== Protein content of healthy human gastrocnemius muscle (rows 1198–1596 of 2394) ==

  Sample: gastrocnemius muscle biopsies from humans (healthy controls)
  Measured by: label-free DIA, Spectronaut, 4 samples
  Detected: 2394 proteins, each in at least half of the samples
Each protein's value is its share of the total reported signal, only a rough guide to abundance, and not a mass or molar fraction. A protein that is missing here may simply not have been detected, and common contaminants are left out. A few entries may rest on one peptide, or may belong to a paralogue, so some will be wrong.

  TXN Thioredoxin [P10599] [25 ppm]
  RAB21 Ras-related protein Rab-21 [Q9UL25] [25 ppm]
  EIF6 Eukaryotic translation initiation factor 6 [P56537] [25 ppm]
  DUSP29 Dual specificity phosphatase 29 [Q68J44] [25 ppm]
  CHMP6 Charged multivesicular body protein 6 [Q96FZ7] [25 ppm]
  FARSB Phenylalanine--tRNA ligase beta subunit [Q9NSD9] [25 ppm]
  EIF2A Eukaryotic translation initiation factor 2A [Q9BY44] [25 ppm]
  CYRIB CYFIP-related Rac1 interactor B [Q9NUQ9] [25 ppm]
  PRPF19 Pre-mRNA-processing factor 19 [Q9UMS4] [25 ppm]
  ALAD Delta-aminolevulinic acid dehydratase [P13716] [25 ppm]
  PF4/PF4V1 Platelet factor 4 [P02776] [25 ppm]
  CAPZA1 F-actin-capping protein subunit alpha-1 [P52907] [24 ppm]
  STOM Stomatin [P27105] [24 ppm]
  LDAF1 Lipid droplet assembly factor 1 [Q96B96] [24 ppm]
  CES2 Cocaine esterase [O00748] [24 ppm]
  NDUFA3 NADH dehydrogenase [ubiquinone] 1 alpha subcomplex subunit 3 [O95167] [24 ppm]
  RPS6KA3 Ribosomal protein S6 kinase alpha-3 [P51812] [24 ppm]
  GNAI2 Guanine nucleotide-binding protein G(i) subunit alpha-2 [P04899] [24 ppm]
  APRT Adenine phosphoribosyltransferase [P07741] [24 ppm]
  IGHV1-3 Immunoglobulin heavy variable 1-3 [A0A0C4DH29] [24 ppm]
  PNP Purine nucleoside phosphorylase [P00491] [24 ppm]
  CDC5L Cell division cycle 5-like protein [Q99459] [24 ppm]
  OXSR1 Serine/threonine-protein kinase OSR1 [O95747] [24 ppm]
  RPS11 Small ribosomal subunit protein uS17 [P62280] [24 ppm]
  NDUFA7 NADH dehydrogenase [ubiquinone] 1 alpha subcomplex subunit 7 [O95182] [24 ppm]
  RPS7 Small ribosomal subunit protein eS7 [P62081] [24 ppm]
  CD59 CD59 glycoprotein [P13987] [24 ppm]
  OCIAD1 OCIA domain-containing protein 1 [Q9NX40] [24 ppm]
  LAMTOR3 Ragulator complex protein LAMTOR3 [Q9UHA4] [24 ppm]
  SERPIND1 Heparin cofactor 2 [P05546] [24 ppm]
  HNRNPH3 Heterogeneous nuclear ribonucleoprotein H3 [P31942] [24 ppm]
  PLIN5 Perilipin-5 [Q00G26] [24 ppm]
  EPB42 Protein 4.2 [P16452] [24 ppm]
  PNPO Pyridoxine-5'-phosphate oxidase [Q9NVS9] [24 ppm]
  ILK Scaffold protein ILK [Q13418] [24 ppm]
  IGKV1D-33/IGKV1-33 Immunoglobulin kappa variable 1D-33 [P01593] [24 ppm]
  RRAS Ras-related protein R-Ras [P10301] [24 ppm]
  PARP1 Poly [ADP-ribose] polymerase 1 [P09874] [24 ppm]
  KLHL31 Kelch-like protein 31 [Q9H511] [24 ppm]
  SENP8 Sentrin-specific protease 8 [Q96LD8] [24 ppm]
  VPS35 Vacuolar protein sorting-associated protein 35 [Q96QK1] [24 ppm]
  CARM1 Histone-arginine methyltransferase CARM1 [Q86X55] [24 ppm]
  ILF3 Interleukin enhancer-binding factor 3 [Q12906] [24 ppm]
  RPL14 Large ribosomal subunit protein eL14 [P50914] [24 ppm]
  PRR33 Proline-rich protein 33 [A8MZF0] [24 ppm]
  PROB1 Proline-rich basic protein 1 [E7EW31] [24 ppm]
  GANAB Neutral alpha-glucosidase AB [Q14697] [23 ppm]
  RER1 Protein RER1 [O15258] [23 ppm]
  ARPC5L Actin-related protein 2/3 complex subunit 5-like protein [Q9BPX5] [23 ppm]
  GGCT Gamma-glutamylcyclotransferase [O75223] [23 ppm]
  RAB10 Ras-related protein Rab-10 [P61026] [23 ppm]
  MPC1 Mitochondrial pyruvate carrier 1 [Q9Y5U8] [23 ppm]
  UCHL3 Ubiquitin carboxyl-terminal hydrolase isozyme L3 [P15374] [23 ppm]
  PCCA Propionyl-CoA carboxylase alpha chain, mitochondrial [P05165] [23 ppm]
  SEPTIN7 Septin-7 [Q16181] [23 ppm]
  TAF15 TATA-binding protein-associated factor 2N [Q92804] [23 ppm]
  RPL29 Large ribosomal subunit protein eL29 [P47914] [23 ppm]
  ABHD14B Putative protein-lysine deacylase ABHD14B [Q96IU4] [23 ppm]
  COPS4 COP9 signalosome complex subunit 4 [Q9BT78] [23 ppm]
  RUVBL2 RuvB-like 2 [Q9Y230] [23 ppm]
  LAMA4 Laminin subunit alpha-4 [Q16363] [23 ppm]
  SPRYD4 SPRY domain-containing protein 4 [Q8WW59] [23 ppm]
  BCAM Basal cell adhesion molecule [P50895] [23 ppm]
  HSD17B12 Very-long-chain 3-oxoacyl-CoA reductase [Q53GQ0] [23 ppm]
  QARS1 Glutamine--tRNA ligase [P47897] [23 ppm]
  LAMP2 Lysosome-associated membrane glycoprotein 2 [P13473] [23 ppm]
  ATP6V1B2 V-type proton ATPase subunit B, brain isoform [P21281] [23 ppm]
  FAHD1 Oxaloacetate tautomerase FAHD1, mitochondrial [Q6P587] [23 ppm]
  PSMC1 26S proteasome regulatory subunit 4 [P62191] [23 ppm]
  TBCA Tubulin-specific chaperone A [O75347] [23 ppm]
  SNRPB/SNRPN Small nuclear ribonucleoprotein-associated proteins B and B' [P14678] [23 ppm]
  ATP6V1E1 V-type proton ATPase subunit E 1 [P36543] [23 ppm]
  NDUFV3 NADH dehydrogenase [ubiquinone] flavoprotein 3, mitochondrial [P56181] [23 ppm]
  DUSP23 Dual specificity protein phosphatase 23 [Q9BVJ7] [23 ppm]
  KERA Keratocan [O60938] [23 ppm]
  NUBP2 Cytosolic Fe-S cluster assembly factor NUBP2 [Q9Y5Y2] [23 ppm]
  EPM2A Laforin [O95278] [23 ppm]
  DHX9 ATP-dependent RNA helicase A [Q08211] [23 ppm]
  CPPED1 Serine/threonine-protein phosphatase CPPED1 [Q9BRF8] [23 ppm]
  ACBD3 Golgi resident protein GCP60 [Q9H3P7] [23 ppm]
  SPTAN1 Spectrin alpha chain, non-erythrocytic 1 [Q13813] [23 ppm]
  CAPRIN1 Caprin-1 [Q14444] [23 ppm]
  NOL6 Nucleolar protein 6 [Q9H6R4] [22 ppm]
  TRA2B Transformer-2 protein homolog beta [P62995] [22 ppm]
  DDX5 Probable ATP-dependent RNA helicase DDX5 [P17844] [22 ppm]
  RPL38 Large ribosomal subunit protein eL38 [P63173] [22 ppm]
  GPS1 COP9 signalosome complex subunit 1 [Q13098] [22 ppm]
  MAPK12 Mitogen-activated protein kinase 12 [P53778] [22 ppm]
  LAP3 Cytosol aminopeptidase [P28838] [22 ppm]
  STT3A Dolichyl-diphosphooligosaccharide--protein glycosyltransferase subunit STT3A [P46977] [22 ppm]
  TMX4 Thioredoxin-related transmembrane protein 4 [Q9H1E5] [22 ppm]
  PPA2 Inorganic pyrophosphatase 2, mitochondrial [Q9H2U2] [22 ppm]
  SURF4 Surfeit locus protein 4 [O15260] [22 ppm]
  MTX2 Metaxin-2 [O75431] [22 ppm]
  CMA1 Chymase [P23946] [22 ppm]
  CNDP2 Cytosolic non-specific dipeptidase [Q96KP4] [22 ppm]
  ISOC1 Isochorismatase domain-containing protein 1 [Q96CN7] [22 ppm]
  ADD3 Gamma-adducin [Q9UEY8] [22 ppm]
  XRCC6 X-ray repair cross-complementing protein 6 [P12956] [22 ppm]
  POR NADPH--cytochrome P450 reductase [P16435] [22 ppm]
  PDCD6IP Programmed cell death 6-interacting protein [Q8WUM4] [22 ppm]
  DDX17 Probable ATP-dependent RNA helicase DDX17 [Q92841] [22 ppm]
  CD47 Leukocyte surface antigen CD47 [Q08722] [22 ppm]
  C4A Complement C4-A [P0C0L4] [22 ppm]
  PSMC4 26S proteasome regulatory subunit 6B [P43686] [22 ppm]
  RPS27 Small ribosomal subunit protein eS27 [P42677] [22 ppm]
  PDAP1 28 kDa heat- and acid-stable phosphoprotein [Q13442] [22 ppm]
  SNX1 Sorting nexin-1 [Q13596] [22 ppm]
  MRPS16 Small ribosomal subunit protein bS16m [Q9Y3D3] [22 ppm]
  LIPE Hormone-sensitive lipase [Q05469] [22 ppm]
  ELOB Elongin-B [Q15370] [22 ppm]
  CTSG Cathepsin G [P08311] [22 ppm]
  DNAJA4 DnaJ homolog subfamily A member 4 [Q8WW22] [22 ppm]
  YKT6 Synaptobrevin homolog YKT6 [O15498] [22 ppm]
  NT5C3A Cytosolic 5'-nucleotidase 3A [Q9H0P0] [22 ppm]
  PLAA Phospholipase A-2-activating protein [Q9Y263] [22 ppm]
  PFDN2 Prefoldin subunit 2 [Q9UHV9] [22 ppm]
  FHOD1 FH1/FH2 domain-containing protein 1 [Q9Y613] [22 ppm]
  SERBP1 SERPINE1 mRNA-binding protein 1 [Q8NC51] [22 ppm]
  HK2 Hexokinase-2 [P52789] [22 ppm]
  ARG1 Arginase-1 [P05089] [22 ppm]
  GFUS GDP-L-fucose synthase [Q13630] [22 ppm]
  MPP1 55 kDa erythrocyte membrane protein [Q00013] [22 ppm]
  USP14 Ubiquitin carboxyl-terminal hydrolase 14 [P54578] [22 ppm]
  NUMA1 Nuclear mitotic apparatus protein 1 [Q14980] [22 ppm]
  NIT2 Omega-amidase NIT2 [Q9NQR4] [22 ppm]
  RBP1 Retinol-binding protein 1 [P09455] [22 ppm]
  AKR1A1 Aldo-keto reductase family 1 member A1 [P14550] [22 ppm]
  EHD1 EH domain-containing protein 1 [Q9H4M9] [21 ppm]
  STX4 Syntaxin-4 [Q12846] [21 ppm]
  SCARB2 Lysosome membrane protein 2 [Q14108] [21 ppm]
  C6 Complement component C6 [P13671] [21 ppm]
  DNAJA3 DnaJ homolog subfamily A member 3, mitochondrial [Q96EY1] [21 ppm]
  ENDOG Endonuclease G, mitochondrial [Q14249] [21 ppm]
  NIPSNAP3B Protein NipSnap homolog 3B [Q9BS92] [21 ppm]
  PRPSAP2 Phosphoribosyl pyrophosphate synthase-associated protein 2 [O60256] [21 ppm]
  DMAC2L ATP synthase subunit s, mitochondrial [Q99766] [21 ppm]
  HIKESHI Protein Hikeshi [Q53FT3] [21 ppm]
  MTPN Myotrophin [P58546] [21 ppm]
  GLRX3 Glutaredoxin-3 [O76003] [21 ppm]
  DSTN Destrin [P60981] [21 ppm]
  SFXN3 Sideroflexin-3 [Q9BWM7] [21 ppm]
  TLN1 Talin-1 [Q9Y490] [21 ppm]
  ACADSB Short/branched chain specific acyl-CoA dehydrogenase, mitochondrial [P45954] [21 ppm]
  IGHV3-7 Immunoglobulin heavy variable 3-7 [P01780] [21 ppm]
  DEK Protein DEK [P35659] [21 ppm]
  SF3B2 Splicing factor 3B subunit 2 [Q13435] [21 ppm]
  IGLV1-47 Immunoglobulin lambda variable 1-47 [P01700] [21 ppm]
  RPL10 Large ribosomal subunit protein uL16 [P27635] [21 ppm]
  AGPAT3 1-acyl-sn-glycerol-3-phosphate acyltransferase gamma [Q9NRZ7] [21 ppm]
  CBFB Core-binding factor subunit beta [Q13951] [21 ppm]
  SEC11A Signal peptidase complex catalytic subunit SEC11A [P67812] [21 ppm]
  RBBP7 Histone-binding protein RBBP7 [Q16576] [21 ppm]
  ALDH1B1 Aldehyde dehydrogenase X, mitochondrial [P30837] [21 ppm]
  GPX1 Glutathione peroxidase 1 [P07203] [21 ppm]
  KARS1 Lysine--tRNA ligase [Q15046] [21 ppm]
  MVP Major vault protein [Q14764] [21 ppm]
  VAT1 Synaptic vesicle membrane protein VAT-1 homolog [Q99536] [21 ppm]
  TMEM182 Transmembrane protein 182 [Q6ZP80] [21 ppm]
  PLS3 Plastin-3 [P13797] [21 ppm]
  ALDH6A1 Methylmalonate-semialdehyde/malonate-semialdehyde dehydrogenase [acylating], mitochondrial [Q02252] [21 ppm]
  EIF3G Eukaryotic translation initiation factor 3 subunit G [O75821] [21 ppm]
  SRSF2 Serine/arginine-rich splicing factor 2 [Q01130] [21 ppm]
  AGMAT Guanidino acid hydrolase, mitochondrial [Q9BSE5] [21 ppm]
  PLPBP Pyridoxal phosphate homeostasis protein [O94903] [21 ppm]
  UFD1 Ubiquitin recognition factor in ER-associated degradation protein 1 [Q92890] [21 ppm]
  CAVIN2 Caveolae-associated protein 2 [O95810] [21 ppm]
  DDX1 ATP-dependent RNA helicase DDX1 [Q92499] [21 ppm]
  TMPO Lamina-associated polypeptide 2, isoforms beta/gamma [P42167] [21 ppm]
  IMPDH2 Inosine-5'-monophosphate dehydrogenase 2 [P12268] [21 ppm]
  SNCA Alpha-synuclein [P37840] [21 ppm]
  TPPP3 Tubulin polymerization-promoting protein family member 3 [Q9BW30] [21 ppm]
  LACTB Serine beta-lactamase-like protein LACTB, mitochondrial [P83111] [20 ppm]
  DAD1 Dolichyl-diphosphooligosaccharide--protein glycosyltransferase subunit DAD1 [P61803] [20 ppm]
  PDIA6 Protein disulfide-isomerase A6 [Q15084] [20 ppm]
  TRAP1 Heat shock protein 75 kDa, mitochondrial [Q12931] [20 ppm]
  MSI2 RNA-binding protein Musashi homolog 2 [Q96DH6] [20 ppm]
  PSMD2 26S proteasome non-ATPase regulatory subunit 2 [Q13200] [20 ppm]
  PRG2 Bone marrow proteoglycan [P13727] [20 ppm]
  ARHGAP10 Rho GTPase-activating protein 10 [A1A4S6] [20 ppm]
  SRM Spermidine synthase [P19623] [20 ppm]
  DTNA Dystrobrevin alpha [Q9Y4J8] [20 ppm]
  LDHD Probable D-lactate dehydrogenase, mitochondrial [Q86WU2] [20 ppm]
  PSMD13 26S proteasome non-ATPase regulatory subunit 13 [Q9UNM6] [20 ppm]
  CIRBP Cold-inducible RNA-binding protein [Q14011] [20 ppm]
  CILP2 Cartilage intermediate layer protein 2 [Q8IUL8] [20 ppm]
  SNRPD3 Small nuclear ribonucleoprotein Sm D3 [P62318] [20 ppm]
  IDE Insulin-degrading enzyme [P14735] [20 ppm]
  SLIRP SRA stem-loop-interacting RNA-binding protein, mitochondrial [Q9GZT3] [20 ppm]
  ADIPOQ Adiponectin [Q15848] [20 ppm]
  HNRNPH1 Heterogeneous nuclear ribonucleoprotein H [P31943] [20 ppm]
  RPL35A Large ribosomal subunit protein eL33 [P18077] [20 ppm]
  RPS6KA1 Ribosomal protein S6 kinase alpha-1 [Q15418] [20 ppm]
  ARL8A ADP-ribosylation factor-like protein 8A [Q96BM9] [20 ppm]
  SSBP1 Single-stranded DNA-binding protein, mitochondrial [Q04837] [20 ppm]
  PSMD7 26S proteasome non-ATPase regulatory subunit 7 [P51665] [20 ppm]
  DERL1 Derlin-1 [Q9BUN8] [20 ppm]
  VCAN Versican core protein [P13611] [20 ppm]
  DCTN2 Dynactin subunit 2 [Q13561] [20 ppm]
  COPS5 COP9 signalosome complex subunit 5 [Q92905] [20 ppm]
  TXLNB Beta-taxilin [Q8N3L3] [20 ppm]
  DDAH2 Putative hydrolase DDAH2 [O95865] [20 ppm]
  TMEM205 Transmembrane protein 205 [Q6UW68] [20 ppm]
  PTGR1 Prostaglandin reductase 1 [Q14914] [20 ppm]
  PCCB Propionyl-CoA carboxylase beta chain, mitochondrial [P05166] [20 ppm]
  PSMC5 26S proteasome regulatory subunit 8 [P62195] [20 ppm]
  ATP2B4 Plasma membrane calcium-transporting ATPase 4 [P23634] [20 ppm]
  CP Ceruloplasmin [P00450] [20 ppm]
  HOMER2 Homer protein homolog 2 [Q9NSB8] [20 ppm]
  RARS1 Arginine--tRNA ligase, cytoplasmic [P54136] [20 ppm]
  FSCN1 Fascin [Q16658] [20 ppm]
  CSDE1 Cold shock domain-containing protein E1 [O75534] [20 ppm]
  PAFAH1B3 Platelet-activating factor acetylhydrolase IB subunit alpha1 [Q15102] [20 ppm]
  ARMT1 Damage-control phosphatase ARMT1 [Q9H993] [20 ppm]
  UQCC5 Ubiquinol-cytochrome c reductase complex assembly factor 5 [Q8WVI0] [20 ppm]
  SUN1 SUN domain-containing protein 1 [O94901] [20 ppm]
  CAND1 Cullin-associated NEDD8-dissociated protein 1 [Q86VP6] [20 ppm]
  PABPC1 Polyadenylate-binding protein 1 [P11940] [20 ppm]
  ARF4 ADP-ribosylation factor 4 [P18085] [20 ppm]
  FDPS Farnesyl pyrophosphate synthase [P14324] [20 ppm]
  WDR77 Methylosome protein WDR77 [Q9BQA1] [20 ppm]
  PPP1R2 Protein phosphatase inhibitor 2 [P41236] [20 ppm]
  RPL30 Large ribosomal subunit protein eL30 [P62888] [20 ppm]
  VPS29 Vacuolar protein sorting-associated protein 29 [Q9UBQ0] [20 ppm]
  PRKAB2 5'-AMP-activated protein kinase subunit beta-2 [O43741] [20 ppm]
  SERPINH1 Serpin H1 [P50454] [19 ppm]
  BCL2L13 Bcl-2-like protein 13 [Q9BXK5] [19 ppm]
  ISOC2 Isochorismatase domain-containing protein 2 [Q96AB3] [19 ppm]
  IPO5 Importin-5 [O00410] [19 ppm]
  VAMP5 Vesicle-associated membrane protein 5 [O95183] [19 ppm]
  ETFRF1 Electron transfer flavoprotein regulatory factor 1 [Q6IPR1] [19 ppm]
  AKR7A2 Aflatoxin B1 aldehyde reductase member 2 [O43488] [19 ppm]
  CMPK1 UMP-CMP kinase [P30085] [19 ppm]
  RPS29 Small ribosomal subunit protein uS14 [P62273] [19 ppm]
  DHRS4 Dehydrogenase/reductase SDR family member 4 [Q9BTZ2] [19 ppm]
  PLIN2 Perilipin-2 [Q99541] [19 ppm]
  C2 Complement C2 [P06681] [19 ppm]
  HDHD2 Haloacid dehalogenase-like hydrolase domain-containing protein 2 [Q9H0R4] [19 ppm]
  THBS1 Thrombospondin-1 [P07996] [19 ppm]
  MAPRE2 Microtubule-associated protein RP/EB family member 2 [Q15555] [19 ppm]
  NIBAN1 Protein Niban 1 [Q9BZQ8] [19 ppm]
  H1-10 Histone H1.10 [Q92522] [19 ppm]
  COL12A1 Collagen alpha-1(XII) chain [Q99715] [19 ppm]
  STOML2 Stomatin-like protein 2, mitochondrial [Q9UJZ1] [19 ppm]
  ACO1 Cytoplasmic aconitate hydratase [P21399] [19 ppm]
  SDHD Succinate dehydrogenase [ubiquinone] cytochrome b small subunit, mitochondrial [O14521] [19 ppm]
  SRI Sorcin [P30626] [19 ppm]
  FERMT3 Fermitin family homolog 3 [Q86UX7] [19 ppm]
  THBS4 Thrombospondin-4 [P35443] [19 ppm]
  MESD LRP chaperone MESD [Q14696] [19 ppm]
  CPVL Probable serine carboxypeptidase CPVL [Q9H3G5] [19 ppm]
  HNRNPL Heterogeneous nuclear ribonucleoprotein L [P14866] [19 ppm]
  SRSF1 Serine/arginine-rich splicing factor 1 [Q07955] [19 ppm]
  PA2G4 Proliferation-associated protein 2G4 [Q9UQ80] [19 ppm]
  CRK Adapter molecule crk [P46108] [19 ppm]
  LANCL2 LanC-like protein 2 [Q9NS86] [19 ppm]
  NAGK N-acetyl-D-glucosamine kinase [Q9UJ70] [19 ppm]
  PLG Plasminogen [P00747] [19 ppm]
  PSMD12 26S proteasome non-ATPase regulatory subunit 12 [O00232] [19 ppm]
  MEMO1 Protein MEMO1 [Q9Y316] [19 ppm]
  RBM4B/RBM4 RNA-binding protein 4B [Q9BQ04] [19 ppm]
  CCS Copper chaperone for superoxide dismutase [O14618] [19 ppm]
  LYPLAL1 Lysophospholipase-like protein 1 [Q5VWZ2] [19 ppm]
  HDGF Hepatoma-derived growth factor [P51858] [19 ppm]
  LONP1 Lon protease homolog, mitochondrial [P36776] [19 ppm]
  LYZ Lysozyme C [P61626] [19 ppm]
  ABLIM2 Actin-binding LIM protein 2 [Q6H8Q1] [19 ppm]
  CFI Complement factor I [P05156] [18 ppm]
  SNU13 NHP2-like protein 1 [P55769] [18 ppm]
  IGKV3D-20 Immunoglobulin kappa variable 3D-20 [A0A0C4DH25] [18 ppm]
  AP2B1 AP-2 complex subunit beta [P63010] [18 ppm]
  FUS RNA-binding protein FUS [P35637] [18 ppm]
  ADPRS ADP-ribosylhydrolase ARH3 [Q9NX46] [18 ppm]
  GPX3 Glutathione peroxidase 3 [P22352] [18 ppm]
  ELOC Elongin-C [Q15369] [18 ppm]
  ACTR3 Actin-related protein 3 [P61158] [18 ppm]
  EWSR1 RNA-binding protein EWS [Q01844] [18 ppm]
  PRDX4 Peroxiredoxin-4 [Q13162] [18 ppm]
  CLTB Clathrin light chain B [P09497] [18 ppm]
  HOOK3 Protein Hook homolog 3 [Q86VS8] [18 ppm]
  PCOLCE Procollagen C-endopeptidase enhancer 1 [Q15113] [18 ppm]
  HSDL1 Inactive hydroxysteroid dehydrogenase-like protein 1 [Q3SXM5] [18 ppm]
  OLFML1 Olfactomedin-like protein 1 [Q6UWY5] [18 ppm]
  HRG Histidine-rich glycoprotein [P04196] [18 ppm]
  CENPV Centromere protein V [Q7Z7K6] [18 ppm]
  RPL32 Large ribosomal subunit protein eL32 [P62910] [18 ppm]
  CHID1 Chitinase domain-containing protein 1 [Q9BWS9] [18 ppm]
  SEPTIN9 Septin-9 [Q9UHD8] [18 ppm]
  NT5C2 Cytosolic purine 5'-nucleotidase [P49902] [18 ppm]
  TNS1 Tensin-1 [Q9HBL0] [18 ppm]
  DYNLL2 Dynein light chain 2, cytoplasmic [Q96FJ2] [18 ppm]
  NTMT1 N-terminal Xaa-Pro-Lys N-methyltransferase 1 [Q9BV86] [18 ppm]
  ATP6V1A V-type proton ATPase catalytic subunit A [P38606] [18 ppm]
  FMOD Fibromodulin [Q06828] [18 ppm]
  IGHG3 Immunoglobulin heavy constant gamma 3 [P01860] [18 ppm]
  COBL Protein cordon-bleu [O75128] [18 ppm]
  SLC16A3 Monocarboxylate transporter 4 [O15427] [18 ppm]
  HMGB2 High mobility group protein B2 [P26583] [18 ppm]
  RPL7A Large ribosomal subunit protein eL8 [P62424] [18 ppm]
  METAP2 Methionine aminopeptidase 2 [P50579] [18 ppm]
  RPL37A Large ribosomal subunit protein eL43 [P61513] [18 ppm]
  PSMD11 26S proteasome non-ATPase regulatory subunit 11 [O00231] [18 ppm]
  AHSA1 Activator of 90 kDa heat shock protein ATPase homolog 1 [O95433] [18 ppm]
  CPNE3 Copine-3 [O75131] [18 ppm]
  SAMHD1 Deoxynucleoside triphosphate triphosphohydrolase SAMHD1 [Q9Y3Z3] [18 ppm]
  OSBP Oxysterol-binding protein 1 [P22059] [18 ppm]
  RTN4IP1 NAD(P)H oxidoreductase RTN4IP1, mitochondrial [Q8WWV3] [18 ppm]
  UFC1 Ubiquitin-fold modifier-conjugating enzyme 1 [Q9Y3C8] [18 ppm]
  PLCD4 1-phosphatidylinositol 4,5-bisphosphate phosphodiesterase delta-4 [Q9BRC7] [18 ppm]
  TOLLIP Toll-interacting protein [Q9H0E2] [18 ppm]
  DNAJC11 DnaJ homolog subfamily C member 11 [Q9NVH1] [18 ppm]
  UCHL1 Ubiquitin carboxyl-terminal hydrolase isozyme L1 [P09936] [18 ppm]
  ARPC1A Actin-related protein 2/3 complex subunit 1A [Q92747] [18 ppm]
  ACSS1 Acetyl-coenzyme A synthetase 2-like, mitochondrial [Q9NUB1] [18 ppm]
  FAH Fumarylacetoacetase [P16930] [18 ppm]
  DDX6 Probable ATP-dependent RNA helicase DDX6 [P26196] [18 ppm]
  COPZ1 Coatomer subunit zeta-1 [P61923] [18 ppm]
  ALDH1L1 Cytosolic 10-formyltetrahydrofolate dehydrogenase [O75891] [18 ppm]
  IAH1 Isoamyl acetate-hydrolyzing esterase 1 homolog [Q2TAA2] [18 ppm]
  TIMM13 Mitochondrial import inner membrane translocase subunit Tim13 [Q9Y5L4] [18 ppm]
  CUL4A Cullin-4A [Q13619] [18 ppm]
  IGHV3-33/IGHV3-30-3 Immunoglobulin heavy variable 3-33 [P01772] [18 ppm]
  SAR1A Small COPII coat GTPase SAR1A [Q9NR31] [18 ppm]
  PPIL1 Peptidyl-prolyl cis-trans isomerase-like 1 [Q9Y3C6] [18 ppm]
  CFH Complement factor H [P08603] [18 ppm]
  RPS5 Small ribosomal subunit protein uS7 [P46782] [18 ppm]
  F12 Coagulation factor XII [P00748] [18 ppm]
  MAGT1 Dolichyl-diphosphooligosaccharide--protein glycosyltransferase subunit MAGT1 [Q9H0U3] [17 ppm]
  KGD4 Alpha-ketoglutarate dehydrogenase component 4 [P82909] [17 ppm]
  BOLA2 BolA-like protein 2 [Q9H3K6] [17 ppm]
  RAB1A Ras-related protein Rab-1A [P62820] [17 ppm]
  DNAJC19 Mitochondrial import inner membrane translocase subunit TIM14 [Q96DA6] [17 ppm]
  PLIN1 Perilipin-1 [O60240] [17 ppm]
  CCDC80 Coiled-coil domain-containing protein 80 [Q76M96] [17 ppm]
  MAT2A S-adenosylmethionine synthase isoform type-2 [P31153] [17 ppm]
  EPB41 Protein 4.1 [P11171] [17 ppm]
  PSME2 Proteasome activator complex subunit 2 [Q9UL46] [17 ppm]
  STRAP Serine-threonine kinase receptor-associated protein [Q9Y3F4] [17 ppm]
  RRAD GTP-binding protein RAD [P55042] [17 ppm]
  TIMM21 Mitochondrial import inner membrane translocase subunit Tim21 [Q9BVV7] [17 ppm]
  PPA1 Inorganic pyrophosphatase [Q15181] [17 ppm]
  PRMT5 Protein arginine N-methyltransferase 5 [O14744] [17 ppm]
  PANK4 4'-phosphopantetheine phosphatase [Q9NVE7] [17 ppm]
  PGM2L1 Glucose 1,6-bisphosphate synthase [Q6PCE3] [17 ppm]
  ITIH5 Inter-alpha-trypsin inhibitor heavy chain H5 [Q86UX2] [17 ppm]
  TKT Transketolase [P29401] [17 ppm]
  PDP1 [Pyruvate dehydrogenase [acetyl-transferring]]-phosphatase 1, mitochondrial [Q9P0J1] [17 ppm]
  CUL5 Cullin-5 [Q93034] [17 ppm]
  FXR1 RNA-binding protein FXR1 [P51114] [17 ppm]
  ECHDC1 Ethylmalonyl-CoA decarboxylase [Q9NTX5] [17 ppm]
  SNRPD2 Small nuclear ribonucleoprotein Sm D2 [P62316] [17 ppm]
  ACSL3 Fatty acid CoA ligase Acsl3 [O95573] [17 ppm]
  RTRAF RNA transcription, translation and transport factor protein [Q9Y224] [17 ppm]
  RRAGC/RRAGD Ras-related GTP-binding protein C [Q9HB90] [17 ppm]
  APMAP Adipocyte plasma membrane-associated protein [Q9HDC9] [17 ppm]
  CNBP CCHC-type zinc finger nucleic acid binding protein [P62633] [17 ppm]
  RRAGA Ras-related GTP-binding protein A [Q7L523] [17 ppm]
  DDX19B ATP-dependent RNA helicase DDX19B [Q9UMR2] [17 ppm]
  APCS Serum amyloid P-component [P02743] [17 ppm]
  IGKV1-5 Immunoglobulin kappa variable 1-5 [P01602] [17 ppm]
  COPS2 COP9 signalosome complex subunit 2 [P61201] [17 ppm]
  EIF4E Eukaryotic translation initiation factor 4E [P06730] [17 ppm]
  SVIL Supervillin [O95425] [17 ppm]
  GSR Glutathione reductase, mitochondrial [P00390] [17 ppm]
  NUDT16 U8 snoRNA-decapping enzyme [Q96DE0] [17 ppm]
  EPB41L2 Band 4.1-like protein 2 [O43491] [17 ppm]
  IGKV3D-15 Immunoglobulin kappa variable 3D-15 [A0A087WSY6] [17 ppm]
  UBE2K Ubiquitin-conjugating enzyme E2 K [P61086] [17 ppm]
  ERAP1 Endoplasmic reticulum aminopeptidase 1 [Q9NZ08] [17 ppm]
  PPIL3 Peptidyl-prolyl cis-trans isomerase-like 3 [Q9H2H8] [17 ppm]
  CAP1 Adenylyl cyclase-associated protein 1 [Q01518] [17 ppm]
  RPL9 Large ribosomal subunit protein uL6 [P32969] [17 ppm]
  EIF3A Eukaryotic translation initiation factor 3 subunit A [Q14152] [17 ppm]
  RPIA Ribose-5-phosphate isomerase [P49247] [17 ppm]
  IPO7 Importin-7 [O95373] [17 ppm]
  TNXB Tenascin-X [P22105] [16 ppm]
  XPNPEP1 Xaa-Pro aminopeptidase 1 [Q9NQW7] [16 ppm]
  PDCL3 Phosducin-like protein 3 [Q9H2J4] [16 ppm]
  FERMT2 Fermitin family homolog 2 [Q96AC1] [16 ppm]
  EHD4 EH domain-containing protein 4 [Q9H223] [16 ppm]
  PRKCSH Glucosidase 2 subunit beta [P14314] [16 ppm]
  OLFML3 Olfactomedin-like protein 3 [Q9NRN5] [16 ppm]
  TMEM65 Transmembrane protein 65 [Q6PI78] [16 ppm]
  MYH14 Myosin-14 [Q7Z406] [16 ppm]
  NIT1 Deaminated glutathione amidase [Q86X76] [16 ppm]
  OPTN Optineurin [Q96CV9] [16 ppm]
  SNRPGP15/SNRPG Putative small nuclear ribonucleoprotein G-like protein 15 [A8MWD9] [16 ppm]
  SH3BGRL Adapter SH3BGRL [O75368] [16 ppm]
  EIF4G1 Eukaryotic translation initiation factor 4 gamma 1 [Q04637] [16 ppm]
  PGLS 6-phosphogluconolactonase [O95336] [16 ppm]
  ANKZF1 tRNA endonuclease ANKZF1 [Q9H8Y5] [16 ppm]
  HNRNPUL1 Heterogeneous nuclear ribonucleoprotein U-like protein 1 [Q9BUJ2] [16 ppm]
  RDH14 Retinol dehydrogenase 14 [Q9HBH5] [16 ppm]
  CPNE1 Copine-1 [Q99829] [16 ppm]
  GCSH Glycine cleavage system H protein, mitochondrial [P23434] [16 ppm]
  AASDHPPT L-aminoadipate-semialdehyde dehydrogenase-phosphopantetheinyl transferase [Q9NRN7] [16 ppm]
  SMIM20 Small integral membrane protein 20 [Q8N5G0] [16 ppm]
  SPATA20 Spermatogenesis-associated protein 20 [Q8TB22] [16 ppm]
  PML Protein PML [P29590] [16 ppm]